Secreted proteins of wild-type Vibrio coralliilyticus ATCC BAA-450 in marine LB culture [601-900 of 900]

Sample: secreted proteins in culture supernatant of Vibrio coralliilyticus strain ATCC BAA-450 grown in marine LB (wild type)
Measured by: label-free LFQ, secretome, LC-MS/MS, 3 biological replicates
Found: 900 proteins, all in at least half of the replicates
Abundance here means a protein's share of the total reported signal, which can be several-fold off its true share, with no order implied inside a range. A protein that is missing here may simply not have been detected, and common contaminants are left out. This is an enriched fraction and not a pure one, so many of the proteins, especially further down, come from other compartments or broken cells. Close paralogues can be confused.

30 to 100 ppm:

| id | description |
| --- | --- |
| UPI0001B93993 |  |
| UPI0001B93C38 |  |
| UPI0001B941B0 |  |
| UPI0001B94389 |  |
| UPI0001B943D8 |  |
| UPI0001B94437 |  |
| UPI0001B94599 |  |
| UPI0001B9462D |  |
| UPI0001B94631 |  |
| UPI0001B94687 |  |
| UPI0001B9468F |  |
| UPI0001B94822 |  |
| UPI0001B9498E |  |
| UPI0001B94E77 |  |
| UPI0001B9508C |  |
| UPI0001B950A9 |  |
| UPI0001B953FE |  |
| UPI0001B95405 |  |
| WP_001145625.1 | 30S ribosomal protein S21 |
| WP_004398471.1 | 50S ribosomal protein L23 |
| WP_004410459.1 | 50S ribosomal protein L16 |
| WP_004745890.1 | 30S ribosomal protein S8 |
| WP_004747218.1 | rod shape-determining protein |
| WP_006075338.1 | Trm112 family protein |
| WP_006957083.1 | glutamate--cysteine ligase |
| WP_006957124.1 | ribonuclease E activity regulator RraA |
| WP_006957135.1 | 6-phosphofructokinase |
| WP_006957153.1 | 3-dehydroquinate synthase |
| WP_006957183.1 | guanylate kinase |
| WP_006957188.1 | 3(2),5-bisphosphate nucleotidase CysQ |
| WP_006957200.1 | Tex family protein |
| WP_006957201.1 | RimK/LysX family protein |
| WP_006957204.1 | two-component system response regulator OmpR |
| WP_006957227.1 | D-aminoacyl-tRNA deacylase |
| WP_006957239.1 |  |
| WP_006957241.1 | tRNA (uridine(54)-C5)-methyltransferase TrmA |
| WP_006957303.1 | thiosulfate sulfurtransferase GlpE |
| WP_006957306.1 | signal recognition particle-docking protein FtsY |
| WP_006957350.1 | lipoyl synthase |
| WP_006957352.1 | DUF493 family protein YbeD |
| WP_006957366.1 | PhoH family protein |
| WP_006957367.1 | tRNA (N6-isopentenyl adenosine(37)-C2)-methylthiotransferase MiaB |
| WP_006957374.1 | cell division protein ZipA |
| WP_006957375.1 | NAD-dependent DNA ligase LigA |
| WP_006957380.1 | co-chaperone YbbN |
| WP_006957398.1 | DUF2057 domain-containing protein |
| WP_006957415.1 | chemotaxis protein CheV |
| WP_006957441.1 | bifunctional UDP-N-acetylglucosamine diphosphorylase/glucosamine-1-phosphate N-acetyltransferase GlmU |
| WP_006957446.1 | F0F1 ATP synthase subunit delta |
| WP_006957468.1 | DNA polymerase III subunit beta |
| WP_006957491.1 | oxidoreductase |
| WP_006957493.1 | dihydroxy-acid dehydratase |
| WP_006957513.1 | methionyl-tRNA formyltransferase |
| WP_006957521.1 | oxygen-dependent coproporphyrinogen oxidase |
| WP_006957522.1 | shikimate dehydrogenase |
| WP_006957524.1 | gamma carbonic anhydrase family protein |
| WP_006957548.1 | non-heme ferritin |
| WP_006957576.1 | DNA polymerase I |
| WP_006957580.1 | c-type cytochrome |
| WP_006957634.1 | GAF domain-containing protein |
| WP_006957661.1 | outer membrane protein assembly factor BamD |
| WP_006957666.1 | prephenate dehydratase |
| WP_006957676.1 | murein transglycosylase |
| WP_006957678.1 | energy-dependent translational throttle protein EttA |
| WP_006957763.1 | threonine synthase |
| WP_006957769.1 | two-component system response regulator ArcA |
| WP_006957771.1 | bifunctional D-glycero-beta-D-manno-heptose-7-phosphate kinase/D-glycero-beta-D-manno-heptose 1-phosphate adenylyltransferase HldE |
| WP_006957775.1 | inorganic triphosphatase |
| WP_006957783.1 | CTP synthase |
| WP_006957801.1 | tRNA-modifying protein YgfZ |
| WP_006957818.1 | acetolactate synthase 3 large subunit |
| WP_006957830.1 | 2-isopropylmalate synthase |
| WP_006957832.1 | 3-isopropylmalate dehydrogenase |
| WP_006957865.1 | MetQ/NlpA family lipoprotein |
| WP_006957901.1 | acyl-ACP--UDP-N-acetylglucosamine O-acyltransferase |
| WP_006957918.1 | transcription antitermination factor NusB |
| WP_006957924.1 | glutamate-5-semialdehyde dehydrogenase |
| WP_006957943.1 | NADH:ubiquinone reductase (Na(+)-transporting) subunit F |
| WP_006957966.1 | phosphoserine phosphatase |
| WP_006957970.1 | thymidine phosphorylase |
| WP_006957989.1 | 8-oxo-dGTP diphosphatase MutT |
| WP_006958025.1 | ubiquinol-cytochrome c reductase iron-sulfur subunit |
| WP_006958042.1 | glutamate synthase subunit beta |
| WP_006958067.1 | phosphoglucosamine mutase |
| WP_006958069.1 | ATP-dependent zinc metalloprotease FtsH |
| WP_006958175.1 | alpha/beta fold hydrolase |
| WP_006958177.1 | GatB/YqeY domain-containing protein |
| WP_006958179.1 | RNA polymerase sigma factor RpoD |
| WP_006958250.1 | glutathione synthase |
| WP_006958275.1 | membrane-bound lytic murein transglycosylase MltC |
| WP_006958302.1 | excinuclease ABC subunit UvrA |
| WP_006958306.1 | alanine--glyoxylate aminotransferase family protein |
| WP_006958310.1 | metalloprotease PmbA |
| WP_006958367.1 | serine protease |
| WP_006958452.1 | RICIN domain-containing protein |
| WP_006958453.1 | protease inhibitor I42 family protein |
| WP_006958555.1 | hypothetical protein |
| WP_006958725.1 | hypothetical protein |
| WP_006958760.1 | leukocidin family pore-forming toxin |
| WP_006958807.1 | hypothetical protein |
| WP_006958855.1 | TRAP transporter substrate-binding protein |
| WP_006958859.1 | YcbK family protein |
| WP_006958864.1 | peptidase |
| WP_006958872.1 | DUF2947 domain-containing protein |
| WP_006958920.1 | DUF2797 domain-containing protein |
| WP_006958936.1 | L-threonylcarbamoyladenylate synthase |
| WP_006958941.1 | bifunctional indole-3-glycerol-phosphate synthase TrpC/phosphoribosylanthranilate isomerase TrpF |
| WP_006958943.1 | tryptophan synthase subunit alpha |
| WP_006958956.1 | Hsp70 family protein |
| WP_006958957.1 | hsp70 family protein |
| WP_006958986.1 | hypothetical protein |
| WP_006959051.1 | YfbU family protein |
| WP_006959055.1 | SpoVR family protein |
| WP_006959076.1 | hypothetical protein |
| WP_006959084.1 | DUF1887 family protein |
| WP_006959264.1 | pyruvate kinase |
| WP_006959317.1 | ABC transporter substrate-binding protein |
| WP_006959329.1 | orotidine-5-phosphate decarboxylase |
| WP_006959340.1 | (d)CMP kinase |
| WP_006959348.1 | ATP-dependent protease ATP-binding subunit ClpX |
| WP_006959363.1 | TRAP transporter substrate-binding protein |
| WP_006959439.1 | chemotaxis response regulator protein-glutamate methylesterase |
| WP_006959440.1 | chemotaxis protein CheA |
| WP_006959455.1 | zinc ABC transporter substrate-binding protein ZnuA |
| WP_006959462.1 | acetyl-CoA carboxylase, carboxyltransferase subunit beta |
| WP_006959528.1 | flagellin |
| WP_006959548.1 | NADPH-dependent 7-cyano-7-deazaguanine reductase QueF |
| WP_006959551.1 | nucleotide 5-monophosphate nucleosidase PpnN |
| WP_006959558.1 | tRNA 4-thiouridine(8) synthase ThiI |
| WP_006959566.1 | DUF3549 family protein |
| WP_006959584.1 | Nif3-like dinuclear metal center hexameric protein |
| WP_006959596.1 | ROK family protein |
| WP_006959598.1 | asparagine synthase B |
| WP_006959610.1 | YaeP family protein |
| WP_006959623.1 | molecular chaperone DnaJ |
| WP_006959698.1 | ribosome biogenesis GTPase Der |
| WP_006959700.1 | outer membrane protein assembly factor BamB |
| WP_006959704.1 | histidine--tRNA ligase |
| WP_006959706.1 | flavodoxin-dependent (E)-4-hydroxy-3-methylbut-2-enyl-diphosphate synthase |
| WP_006959715.1 | murein transglycosylase A |
| WP_006959731.1 | YebG family protein |
| WP_006959748.1 | phosphate regulon transcriptional regulator PhoB |
| WP_006959759.1 | tRNA guanosine(34) transglycosylase Tgt |
| WP_006959827.1 | Fe-S protein assembly chaperone HscA |
| WP_006959829.1 | iron-sulfur cluster assembly protein IscA |
| WP_006959900.1 | ParA family protein |
| WP_006959913.1 | methyl-accepting chemotaxis protein |
| WP_006960021.1 | hypothetical protein |
| WP_006960207.1 | bifunctional proline dehydrogenase/L-glutamate gamma-semialdehyde dehydrogenase PutA |
| WP_006960235.1 | sphingomyelin phosphodiesterase |
| WP_006960238.1 | DUF3103 domain-containing protein |
| WP_006960284.1 | YdcF family protein |
| WP_006960384.1 | phospho-sugar mutase |
| WP_006960409.1 | UDP-N-acetyl-D-mannosamine dehydrogenase VpsB |
| WP_006960422.1 | trypsin-like serine protease |
| WP_006960425.1 | ammonia-dependent NAD(+) synthetase |
| WP_006960460.1 | NAD-dependent succinate-semialdehyde dehydrogenase |
| WP_006960585.1 | D-2-hydroxyacid dehydrogenase family protein |
| WP_006960588.1 | DUF924 family protein |
| WP_006960613.1 | DUF3024 domain-containing protein |
| WP_006960773.1 | DUF333 domain-containing protein |
| WP_006960783.1 | low-specificity L-threonine aldolase |
| WP_006960813.1 | hypothetical protein |
| WP_006960833.1 | acetyl-CoA C-acyltransferase |
| WP_006960835.1 | acyl-CoA dehydrogenase family protein |
| WP_006960837.1 | enoyl-CoA hydratase/isomerase family protein |
| WP_006960839.1 | SDR family oxidoreductase |
| WP_006960842.1 | electron transfer flavoprotein subunit beta/FixA family protein |
| WP_006960843.1 | FAD-binding protein |
| WP_006960878.1 | ketoacyl-ACP synthase III |
| WP_006960933.1 | ABC transporter substrate-binding protein |
| WP_006960936.1 | GNAT family N-acetyltransferase |
| WP_006960973.1 | fused PTS fructose transporter subunit IIA/HPr protein |
| WP_006960992.1 | HlyU family transcriptional regulator |
| WP_006960996.1 | response regulator transcription factor |
| WP_006961016.1 | PhnA domain-containing protein |
| WP_006961157.1 | hypothetical protein |
| WP_006961195.1 | ATP-binding protein |
| WP_006961211.1 | choline ABC transporter substrate-binding protein |
| WP_006961245.1 | TetR/AcrR family transcriptional regulator |
| WP_006961352.1 | NAD(P)-dependent oxidoreductase |
| WP_006961412.1 | NADPH-dependent 7-cyano-7-deazaguanine reductase QueF |
| WP_006961440.1 | maltoporin LamB |
| WP_006961492.1 | FAD-dependent oxidoreductase |
| WP_006961493.1 | FAD/NAD(P)-binding oxidoreductase |
| WP_006961561.1 | NAD(P)/FAD-dependent oxidoreductase |
| WP_006961575.1 | glucosamine-6-phosphate deaminase |
| WP_006961811.1 | 4-alpha-glucanotransferase |
| WP_006961899.1 | transporter substrate-binding domain-containing protein |
| WP_006961977.1 | DUF2058 domain-containing protein |
| WP_006962002.1 | M20/M25/M40 family metallo-hydrolase |
| WP_006962005.1 | fumarylacetoacetate hydrolase family protein |
| WP_006962009.1 | OmpA family protein |
| WP_006962023.1 | thiopurine S-methyltransferase |
| WP_006962050.1 | nucleoside triphosphate pyrophosphohydrolase family protein |
| WP_006962072.1 | tripartite tricarboxylate transporter substrate binding protein |
| WP_006962077.1 | type VI secretion system baseplate subunit TssK |
| WP_006962113.1 | Ig-like domain-containing protein |
| WP_006962136.1 | RNA chaperone ProQ |
| WP_006962200.1 | carotenoid oxygenase family protein |
| WP_006962202.1 | hypothetical protein |
| WP_006962286.1 | extracellular solute-binding protein |
| WP_006962500.1 | carboxynorspermidine decarboxylase |
| WP_006962502.1 | saccharopine dehydrogenase family protein |
| WP_006962552.1 | DNRLRE domain-containing protein |
| WP_006962570.1 | maltoporin LamB |
| WP_006962664.1 | CoA-acylating methylmalonate-semialdehyde dehydrogenase |
| WP_006962682.1 | YopT-type cysteine protease domain-containing protein |
| WP_006962720.1 | UvrY/SirA/GacA family response regulator transcription factor |
| WP_006962742.1 | ABC transporter substrate-binding protein |
| WP_006962751.1 | cystathionine beta-lyase |
| WP_006962779.1 | ATP phosphoribosyltransferase |
| WP_006962784.1 | tRNA 2-thiouridine(34) synthase MnmA |
| WP_006962815.1 | exodeoxyribonuclease III |
| WP_006962863.1 | trimethylamine-N-oxide reductase TorA |
| WP_006962874.1 | TIGR02647 family protein |
| WP_006962878.1 | ATP-dependent Clp protease ATP-binding subunit ClpA |
| WP_006962882.1 | cold shock domain-containing protein CspD |
| WP_006962895.1 | ATP-dependent zinc protease |
| WP_006962902.1 | chromosome partition protein MukB |
| WP_006962932.1 | D-hexose-6-phosphate mutarotase |
| WP_006962949.1 | septum site-determining protein MinC |
| WP_006962961.1 | nucleoid-associated protein YejK |
| WP_006962970.1 | TAXI family TRAP transporter solute-binding subunit |
| WP_006963014.1 | molybdenum cofactor biosynthesis protein B |
| WP_006963082.1 | outer membrane protein assembly factor BamC |
| WP_006963085.1 | thioredoxin-dependent thiol peroxidase |
| WP_006963166.1 | lipopolysaccharide transport periplasmic protein LptA |
| WP_006963182.1 | TIGR04219 family outer membrane beta-barrel protein |
| WP_006963190.1 | chemotaxis protein CheX |
| WP_006963193.1 | sulfate adenylyltransferase subunit CysN |
| WP_006963220.1 | 23S rRNA (guanosine(2251)-2-O)-methyltransferase RlmB |
| WP_006963259.1 | arginine repressor |
| WP_006963300.1 | serine O-acetyltransferase |
| WP_006963310.1 | SLBB domain-containing protein |
| WP_006963324.1 | fumarate reductase (quinol) flavoprotein subunit |
| WP_006963335.1 | HslU--HslV peptidase ATPase subunit |
| WP_006963344.1 | O-succinylhomoserine (thiol)-lyase |
| WP_006963354.1 | phosphomannomutase |
| WP_006963362.1 | glycosyltransferase |
| WP_006963382.1 | UDP-4-amino-4,6-dideoxy-N-acetyl-beta-L-altrosamine transaminase |
| WP_006963409.1 | YicC family protein |
| WP_019275559.1 | uracil phosphoribosyltransferase |
| WP_019277817.1 | DUF3319 domain-containing protein |
| WP_019277848.1 | chemotaxis response regulator CheY |
| WP_021455149.1 | alpha/beta hydrolase YcfP |
| WP_021457152.1 | endopeptidase La |
| WP_021457724.1 | cytochrome c5 family protein |
| WP_029235954.1 | outer membrane beta-barrel protein |
| WP_039952345.1 | DUF3334 family protein |
| WP_050778647.1 | PQQ-dependent sugar dehydrogenase |
| WP_236612147.1 | hypothetical protein |

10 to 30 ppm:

| id | protein |
| --- | --- |
| UPI0001B93B47 |  |
| UPI0001B93BD2 |  |
| UPI0001B93E18 |  |
| UPI0001B93F80 |  |
| WP_006957053.1 | FtsH protease activity modulator HflK |
| WP_006957282.1 | toll/interleukin-1 receptor domain-containing protein |
| WP_006957353.1 | serine hydrolase |
| WP_006957434.1 | fatty acid oxidation complex subunit alpha FadB |
| WP_006957494.1 | branched-chain-amino-acid transaminase |
| WP_006957654.1 | ATP-dependent chaperone ClpB |
| WP_006958184.1 | 16S rRNA (adenine(1518)-N(6)/adenine(1519)-N(6))-dimethyltransferase RsmA |
| WP_006958322.1 | peptide-methionine (S)-S-oxide reductase MsrA |
| WP_006958349.1 | replicative DNA helicase |
| WP_006958356.1 | bacterioferritin |
| WP_006958441.1 | response regulator |
| WP_006958938.1 | anthranilate synthase component 1 |
| WP_006959371.1 | ABC transporter substrate-binding protein |
| WP_006959537.1 | ammonia-forming nitrite reductase cytochrome c552 subunit |
| WP_006959779.1 | galactokinase |
| WP_006959859.1 | NUDIX hydrolase |
| WP_006960204.1 | SUMF1/EgtB/PvdO family nonheme iron enzyme |
| WP_006960237.1 | M9 family metallopeptidase |
| WP_006960607.1 | DUF3369 domain-containing protein |
| WP_006960891.1 | DUF302 domain-containing protein |
| WP_006960901.1 | TRAP transporter substrate-binding protein DctP |
| WP_006961049.1 | UDP-glucose 4-epimerase GalE |
| WP_006961145.1 | type VI secretion system protein TssA |
| WP_006961282.1 | aldehyde dehydrogenase |
| WP_006961300.1 | S-formylglutathione hydrolase |
| WP_006961345.1 | transporter substrate-binding domain-containing protein |
| WP_006961812.1 | glycogen/starch/alpha-glucan phosphorylase |
| WP_006961827.1 | amidohydrolase |
| WP_006962018.1 | imidazolonepropionase |
| WP_006962031.1 | cytidine deaminase |
| WP_006962045.1 | M3 family oligoendopeptidase |
| WP_006962081.1 | ABC transporter substrate-binding protein |
| WP_006962100.1 | methylisocitrate lyase |
| WP_006962305.1 | YceI family protein |
| WP_006962494.1 | CinA family nicotinamide mononucleotide deamidase-related protein |
| WP_006962680.1 | NIPSNAP family protein |
| WP_006962693.1 | metallophosphoesterase |
| WP_006962772.1 | bifunctional phosphoribosyl-AMP cyclohydrolase/phosphoribosyl-ATP diphosphatase HisIE |
| WP_006962774.1 | 1-(5-phosphoribosyl)-5-[(5-phosphoribosylamino)methylideneamino]imidazole-4-carboxamide isomerase |
| WP_006962916.1 | type I DNA topoisomerase |
| WP_006963274.1 | 50S ribosomal protein L11 methyltransferase |
| WP_157622144.1 | tetratricopeptide repeat protein |
| WP_201765501.1 | TonB-dependent siderophore receptor |

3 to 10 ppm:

| gene or accession | name |
| --- | --- |
| WP_006960950.1 | bifunctional 4-hydroxy-2-oxoglutarate aldolase/2-dehydro-3-deoxy-phosphogluconate aldolase |